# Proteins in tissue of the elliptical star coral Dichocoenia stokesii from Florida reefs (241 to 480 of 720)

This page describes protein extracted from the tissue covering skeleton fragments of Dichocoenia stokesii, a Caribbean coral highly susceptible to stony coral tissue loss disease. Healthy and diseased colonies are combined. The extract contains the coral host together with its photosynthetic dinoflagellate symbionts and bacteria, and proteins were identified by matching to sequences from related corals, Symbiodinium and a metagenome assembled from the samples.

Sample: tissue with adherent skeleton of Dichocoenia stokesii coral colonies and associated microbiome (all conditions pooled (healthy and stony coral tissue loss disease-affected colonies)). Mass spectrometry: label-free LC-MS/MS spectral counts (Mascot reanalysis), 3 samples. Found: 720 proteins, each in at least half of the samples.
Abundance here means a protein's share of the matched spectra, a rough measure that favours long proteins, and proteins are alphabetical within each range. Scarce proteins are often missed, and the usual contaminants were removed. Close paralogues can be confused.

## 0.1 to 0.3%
id	protein	organism
A0A2B4RHR9	Voltage-dependent anion-selective channel protein 2	Stylophora pistillata
A0A2B4SSD9	Annexin	Stylophora pistillata
A0ABN8M601	Alpha-soluble NSF attachment protein	Porites evermanni
CAP1	Adenylyl cyclase-associated protein	Stylophora pistillata
PEVE_00031656	Sodium/potassium-transporting ATPase subunit alpha	Porites evermanni
PLOB_00006418	Plastin-3	Porites lobata
PMEA_00011639	ATP-citrate synthase	Pocillopora meandrina
PMEA_00017795	Probable glutamine--tRNA ligase	Pocillopora meandrina
PMEA_00020309	Band 7 domain-containing protein	Pocillopora meandrina
PMEA_00024861	40S ribosomal protein S8	Pocillopora meandrina
PMEA_00034868	Serine/threonine-protein phosphatase	Pocillopora meandrina
TMED10	Transmembrane emp24 domain-containing protein 10	Stylophora pistillata

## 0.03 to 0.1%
gene_or_accession	protein	matched_species
A0A1J0CND4	Ankyrin	Orbicella faveolata
A0A2B4RDB6	Short-chain dehydrogenase/reductase 3	Stylophora pistillata
A0A2B4REL4	NADH dehydrogenase [ubiquinone] flavoprotein 1, mitochondrial	Stylophora pistillata
A0A2B4RFY6	G domain-containing protein	Stylophora pistillata
A0A2B4RI26	Proteasome subunit alpha type	Stylophora pistillata
A0A2B4RIS5	Eukaryotic peptide chain release factor subunit 1	Stylophora pistillata
A0A2B4RLC4	Small nuclear ribonucleoprotein Sm D3	Stylophora pistillata
A0A2B4RP09	Ubiquitin-like-conjugating enzyme ATG3	Stylophora pistillata
A0A2B4RQ22	Tyrosine-protein kinase	Stylophora pistillata
A0A2B4RQB8	ADP-ribosylation factor	Stylophora pistillata
A0A2B4RR49	aldehyde dehydrogenase (NAD(+))	Stylophora pistillata
A0A2B4RUJ8	Transmembrane emp24 domain-containing protein 4	Stylophora pistillata
A0A2B4RV77	Oxysterol-binding protein	Stylophora pistillata
A0A2B4RYK6	40S ribosomal protein S27	Stylophora pistillata
A0A2B4S1V7	coproporphyrinogen oxidase	Stylophora pistillata
A0A2B4S1W5	40S ribosomal protein S14	Stylophora pistillata
A0A2B4S2P7	General vesicular transport factor p115	Stylophora pistillata
A0A2B4S2T6	DnaJ homolog subfamily C member 22	Stylophora pistillata
A0A2B4S5T9	MAGUK p55 subfamily member 6	Stylophora pistillata
A0A2B4S747	L-galactose dehydrogenase	Stylophora pistillata
A0A2B4S7H9	Serine/arginine-rich splicing factor 10	Stylophora pistillata
A0A2B4SA27	Proteasome subunit alpha type	Stylophora pistillata
A0A2B4SA46	Cilia- and flagella-associated protein 52	Stylophora pistillata
A0A2B4SBN8	40S ribosomal protein S19	Stylophora pistillata
A0A2B4SCP6	RNA helicase	Stylophora pistillata
A0A2B4SEJ4	26S proteasome non-ATPase regulatory subunit 11	Stylophora pistillata
A0A2B4SG92	40S ribosomal protein S5	Stylophora pistillata
A0A2B4SH89	histone deacetylase	Stylophora pistillata
A0A2B4SLA9	Ornithine aminotransferase	Stylophora pistillata
A0A2B4SLQ6	Alanine--glyoxylate aminotransferase 2, mitochondrial	Stylophora pistillata
A0A2B4SPD2	POU domain protein	Stylophora pistillata
A0A2B4SPM8	Protein flightless-1-like	Stylophora pistillata
A0A2B4SQH8	Acetyl-coenzyme A synthetase	Stylophora pistillata
A0A2B4SR10	Ras-related protein Rab-21	Stylophora pistillata
A0A2B4SRP3	Ribosomal protein S6 kinase	Stylophora pistillata
A0A2B4STF9	Phospholipid scramblase	Stylophora pistillata
A0A2B4SVQ3	Integrin-linked protein kinase	Stylophora pistillata
A0A2B4SWD0	Proteasome subunit alpha type	Stylophora pistillata
A0A2B4SWT3	Neuronal calcium sensor 1	Stylophora pistillata
A0A2B4SX87	Protein scribble-like	Stylophora pistillata
A0A2B4SY69	Calcium-binding protein 39	Stylophora pistillata
A0A2B4T2T1	small monomeric GTPase	Stylophora pistillata
A0A9W9YEM8	Surfeit locus protein 4	Desmophyllum pertusum
A0A9W9YW24	S-phase kinase-associated protein 1	Desmophyllum pertusum
A0AAD9QEY3	26S proteasome non-ATPase regulatory subunit 14	Acropora cervicornis
A0AAD9QH63	Atlastin-1	Acropora cervicornis
A0AAD9QXU7	Small ribosomal subunit protein eS28	Acropora cervicornis
A0AAD9UVA4	Centrin-2	Acropora cervicornis
A0AAD9UVS8	Small ribosomal subunit protein uS11	Acropora cervicornis
A0AAD9UWH5	40S ribosomal protein S26	Acropora cervicornis
A0AAD9V9S6	Pleckstrin homology domain-containing family F member 2	Acropora cervicornis
A0AAD9VG87	Ras-related protein Rab-6A	Acropora cervicornis
A0AAD9VHA3	Septin-2	Acropora cervicornis
A0AAD9VHI8	Pre-mRNA-processing-splicing factor 8	Acropora cervicornis
A0AAU9WIW7	Small ribosomal subunit protein uS12	Pocillopora meandrina
A0AAU9WMZ7	Amino acid transporter	Pocillopora meandrina
A0AAU9X577	Methionine aminopeptidase 2	Pocillopora meandrina
A0AAU9X637	Sodium/glucose cotransporter 4	Pocillopora meandrina
A0AAU9XQ59	Eukaryotic translation initiation factor 3 subunit A	Pocillopora meandrina
A0ABN8LRH1	Uncharacterized protein	Porites evermanni
A0ABN8LXW7	26S proteasome non-ATPase regulatory subunit 1	Porites evermanni
A0ABN8M3N1	EF-hand domain-containing protein	Porites evermanni
A0ABN8M9S5	Proteasome subunit beta	Porites evermanni
A0ABN8MH67	Large ribosomal subunit protein uL18	Porites evermanni
A0ABN8MSC5	Signal peptidase complex catalytic subunit SEC11	Porites lobata
A0ABN8MZN1	Succinate dehydrogenase [ubiquinone] iron-sulfur subunit, mitochondrial	Porites lobata
A0ABN8NDA7	RNA helicase	Porites lobata
A0ABN8NEA7	Calcium-transporting ATPase	Porites lobata
A0ABN8NI04	rRNA 2'-O-methyltransferase fibrillarin	Porites lobata
A0ABN8NKN2	ZZ-type domain-containing protein	Porites lobata
A0ABN8PBX4	Barrier-to-autointegration factor	Porites lobata
A0ABN8PNA4	Catalase	Porites lobata
A0ABN8QL29	Agmatinase	Porites evermanni
Aco2	Aconitate hydratase, mitochondrial	Stylophora pistillata
ACX2	Acyl-coenzyme A oxidase	Stylophora pistillata
AIFM3	Apoptosis-inducing factor 3	Stylophora pistillata
Akr1a1	Alcohol dehydrogenase	Stylophora pistillata
AP2A2	AP-1 complex subunit gamma	Desmophyllum pertusum
Arpc1a	Actin-related protein 2/3 complex subunit	Stylophora pistillata
ARPC2_2	Arp2/3 complex 34 kDa subunit	Desmophyllum pertusum
ASNS	Asparagine synthetase [glutamine-hydrolyzing]	Stylophora pistillata
ass1	Argininosuccinate synthase	Stylophora pistillata
AWC38_SpisGene2885	Tubulin beta chain	Stylophora pistillata
C7M84_002269	Glyceraldehyde-3-phosphate dehydrogenase	Penaeus vannamei
CCT6A	T-complex protein 1 subunit zeta	Desmophyllum pertusum
CCT8	T-complex protein 1 subunit theta	Stylophora pistillata
CDC42_2	Rho GTPase	Desmophyllum pertusum
Clta	Clathrin light chain	Stylophora pistillata
Col6a4	Collagen alpha-4(VI) chain	Stylophora pistillata
crt	3-hydroxybutyryl-CoA dehydratase	Stylophora pistillata
DHRS1_1	Dehydrogenase reductase SDR member	Desmophyllum pertusum
DIAPH1	Protein diaphanous-like 1	Stylophora pistillata
DMD	Dystrophin	Stylophora pistillata
DNM1	Dynamin	Stylophora pistillata
dpf-6	Dipeptidyl peptidase family member 6	Stylophora pistillata
EEF1G	Elongation factor 1-gamma	Stylophora pistillata
eff	Ubiquitin-conjugating enzyme E2-17 kDa	Drosophila melanogaster
Erlin1	Erlin-1	Stylophora pistillata
FRMD5	FERM domain-containing protein 5	Desmophyllum pertusum
FUCA1_5	alpha-L-fucosidase	Desmophyllum pertusum
GNA12	Guanine nucleotide-binding protein subunit alpha-12	Desmophyllum pertusum
Grhpr	Glyoxylate reductase/hydroxypyruvate reductase	Stylophora pistillata
HADHB	Trifunctional enzyme subunit beta, mitochondrial	Stylophora pistillata
Hsp90aa1	Heat shock protein HSP 90-alpha	Mus musculus
HSPA4L	Heat shock 70 kDa protein 4L	Desmophyllum pertusum
HSPA5	78 kDa glucose-regulated protein	Stylophora pistillata
Hspa8	Heat shock cognate 71 kDa protein	Stylophora pistillata
Hyou1	Hypoxia up-regulated protein 1	Stylophora pistillata
isoc2	Isochorismatase domain-containing protein 2, mitochondrial	Stylophora pistillata
NAP1L1	Nucleosome assembly protein 1-like 1	Stylophora pistillata
NDRG1	Protein NDRG1	Stylophora pistillata
NEMVEDRAFT_v1g226298	Large ribosomal subunit protein eL38	Nematostella vectensis
NEMVEDRAFT_v1g237378	Dynein light chain roadblock	Nematostella vectensis
NEMVEDRAFT_v1g97737	Arrestin C-terminal-like domain-containing protein	Nematostella vectensis
NOP58	Nucleolar protein 58	Stylophora pistillata
OLA1	Obg-like ATPase 1	Stylophora pistillata
OS493_017785	glutamate carboxypeptidase II	Desmophyllum pertusum
OS493_026605	Glutamate dehydrogenase	Desmophyllum pertusum
OS493_033526	5-oxoprolinase	Desmophyllum pertusum
OS493_039384	Serpin domain-containing protein	Desmophyllum pertusum
P5673_002258	Small ribosomal subunit protein RACK1	Acropora cervicornis
P5673_005831	protein-tyrosine-phosphatase	Acropora cervicornis
P5673_008276	Heat shock protein HSP 90-alpha 1	Acropora cervicornis
P5673_015000	small monomeric GTPase	Acropora cervicornis
P5673_018368	Stomatin-like protein 2	Acropora cervicornis
P5673_020136	Uncharacterized protein	Acropora cervicornis
P5673_021339	F-actin-capping protein subunit beta	Acropora cervicornis
P5673_023003	Endoplasmic reticulum chaperone BiP	Acropora cervicornis
P5673_026346	Prohibitin	Acropora cervicornis
park7	Protein DJ-1	Stylophora pistillata
Pcyt2	ethanolamine-phosphate cytidylyltransferase	Stylophora pistillata
PDHA1	Pyruvate dehydrogenase E1 component subunit alpha	Desmophyllum pertusum
PEVE_00019209	Dehydrogenase/reductase SDR family member 7	Porites evermanni
PEVE_00019853	Phenylalanine--tRNA ligase beta subunit	Porites evermanni
PEVE_00019963	26S proteasome regulatory subunit 7	Porites evermanni
PEVE_00027251	Small ribosomal subunit protein uS17	Porites evermanni
PEVE_00029921	Polyadenylate-binding protein	Porites evermanni
PEVE_00032137	EF-hand domain-containing protein	Porites evermanni
PEVE_00033822	T-complex protein 1 subunit beta	Porites evermanni
PEVE_00034052	N-acetyltransferase domain-containing protein	Porites evermanni
PEVE_00042439	ATP synthase subunit gamma	Porites evermanni
PEVE_00044548	Protein transport protein Sec61 subunit beta	Porites evermanni
PEVE_00044685	V-type proton ATPase subunit G	Porites evermanni
PGM3	Phosphoacetylglucosamine mutase	Stylophora pistillata
Phgdh	D-3-phosphoglycerate dehydrogenase	Stylophora pistillata
PLOB_00003382	EF-hand domain-containing protein	Porites lobata
PLOB_00005687	40S ribosomal protein S15	Porites lobata
PLOB_00031356	Catalase	Porites lobata
PLOB_00043847	Importin N-terminal domain-containing protein	Porites lobata
PMEA_00001264	PLAT domain-containing protein	Pocillopora meandrina
PMEA_00002567	4-hydroxyphenylpyruvate dioxygenase	Pocillopora meandrina
PMEA_00002657	Major vault protein	Pocillopora meandrina
PMEA_00003834	Peroxisomal multifunctional enzyme type 2	Pocillopora meandrina
PMEA_00004008	Aspartate carbamoyltransferase	Pocillopora meandrina
PMEA_00004082	Acetyl-coenzyme A synthetase	Pocillopora meandrina
PMEA_00004799	Calponin-homology (CH) domain-containing protein	Pocillopora meandrina
PMEA_00004820	10-formyltetrahydrofolate dehydrogenase	Pocillopora meandrina
PMEA_00004955	Vesicle-fusing ATPase	Pocillopora meandrina
PMEA_00005036	Dehydrogenase/reductase SDR family member 6	Pocillopora meandrina
PMEA_00006767	VWFA domain-containing protein	Pocillopora meandrina
PMEA_00007147	UDP-N-acetylglucosamine diphosphorylase	Pocillopora meandrina
PMEA_00007373	ADP-ribosylation factor 6	Pocillopora meandrina
PMEA_00008110	Uncharacterized protein	Pocillopora meandrina
PMEA_00008213	RNA helicase	Pocillopora meandrina
PMEA_00008543	40S ribosomal protein S25	Pocillopora meandrina
PMEA_00009049	Unconventional myosin-VI	Pocillopora meandrina
PMEA_00010479	Cytochrome c oxidase subunit 5A, mitochondrial	Pocillopora meandrina
PMEA_00010692	Asparagine--tRNA ligase, cytoplasmic	Pocillopora meandrina
PMEA_00011022	peptidylprolyl isomerase	Pocillopora meandrina
PMEA_00011148	Integrin beta	Pocillopora meandrina
PMEA_00012605	Aspartate--tRNA ligase, cytoplasmic	Pocillopora meandrina
PMEA_00013081	Annexin	Pocillopora meandrina
PMEA_00013097	Haloacid dehalogenase-like hydrolase domain-containing protein 3	Pocillopora meandrina
PMEA_00013350	Exportin-1	Pocillopora meandrina
PMEA_00013695	Glycine cleavage system P protein	Pocillopora meandrina
PMEA_00013996	very-long-chain enoyl-CoA reductase	Pocillopora meandrina
PMEA_00014374	Glycerol-3-phosphate dehydrogenase	Pocillopora meandrina
PMEA_00014574	Fumarylacetoacetase	Pocillopora meandrina
PMEA_00016476	Peptidase S1 domain-containing protein	Pocillopora meandrina
PMEA_00018062	VPS35 endosomal protein-sorting factor-like	Pocillopora meandrina
PMEA_00018460	Uncharacterized protein	Pocillopora meandrina
PMEA_00018913	EF-hand domain-containing protein	Pocillopora meandrina
PMEA_00020082	Cytosol aminopeptidase domain-containing protein	Pocillopora meandrina
PMEA_00020826	beta-N-acetylhexosaminidase	Pocillopora meandrina
PMEA_00021582	Uncharacterized protein	Pocillopora meandrina
PMEA_00021947	E3 ubiquitin-protein ligase	Pocillopora meandrina
PMEA_00022374	xanthine dehydrogenase	Pocillopora meandrina
PMEA_00022829	Glutathione reductase	Pocillopora meandrina
PMEA_00022885	Ferritin	Pocillopora meandrina
PMEA_00022887	4a-hydroxytetrahydrobiopterin dehydratase	Pocillopora meandrina
PMEA_00024470	TOG domain-containing protein	Pocillopora meandrina
PMEA_00025320	Beta-ureidopropionase	Pocillopora meandrina
PMEA_00025377	Microtubule-associated protein RP/EB family member 1	Pocillopora meandrina
PMEA_00025497	Cysteine--tRNA ligase, cytoplasmic	Pocillopora meandrina
PMEA_00026136	Large ribosomal subunit protein uL15/eL18 domain-containing protein	Pocillopora meandrina
PMEA_00027031	J domain-containing protein	Pocillopora meandrina
PMEA_00027126	GH18 domain-containing protein	Pocillopora meandrina
PMEA_00027608	Methionine--tRNA ligase, cytoplasmic	Pocillopora meandrina
PMEA_00027792	C2 domain-containing protein	Pocillopora meandrina
PMEA_00028389	Small nuclear ribonucleoprotein-associated protein	Pocillopora meandrina
PMEA_00028588	protein disulfide-isomerase	Pocillopora meandrina
PMEA_00028689	EF-hand domain-containing protein	Pocillopora meandrina
PMEA_00029035	Xaa-Pro dipeptidase	Pocillopora meandrina
PMEA_00031677	RNA helicase	Pocillopora meandrina
PMEA_00032250	Serine/threonine protein phosphatase 2A regulatory subunit	Pocillopora meandrina
PMEA_00033197	Aldehyde dehydrogenase domain-containing protein	Pocillopora meandrina
PMEA_00033677	leucine--tRNA ligase	Pocillopora meandrina
PMEA_00033726	Opine dehydrogenase domain-containing protein	Pocillopora meandrina
PMEA_00034472	GRAM domain-containing protein	Pocillopora meandrina
PMEA_00035042	Staphylococcal nuclease domain-containing protein 1	Pocillopora meandrina
PMEA_00035634	Calpain 9	Pocillopora meandrina
RDH13	Retinol dehydrogenase 13	Stylophora pistillata
RNMT	mRNA (guanine-N(7))-methyltransferase	Stylophora pistillata
RPL6	Large ribosomal subunit protein eL6	Desmophyllum pertusum
rpl7a	60S ribosomal protein L7a	Stylophora pistillata
Rragc	Ras-related GTP-binding protein C	Stylophora pistillata
RTN1	Reticulon-like protein	Desmophyllum pertusum
SH3GL1	Endophilin-A2	Stylophora pistillata
SHMT2_1	glycine hydroxymethyltransferase	Desmophyllum pertusum
SNRNP200	U5 small nuclear ribonucleoprotein 200 kDa helicase	Stylophora pistillata
Snx30	Sorting nexin-30	Stylophora pistillata
Tars	threonine--tRNA ligase	Stylophora pistillata
TKT	Transketolase	Stylophora pistillata
Tm9sf2	Transmembrane 9 superfamily member	Stylophora pistillata
trove2	60 kDa SS-A/Ro ribonucleoprotein	Stylophora pistillata
TTN	non-specific serine/threonine protein kinase	Stylophora pistillata
TUBA1D	Tubulin alpha-1D chain	Stylophora pistillata
Vwa5a	von Willebrand factor A domain-containing protein 5A	Stylophora pistillata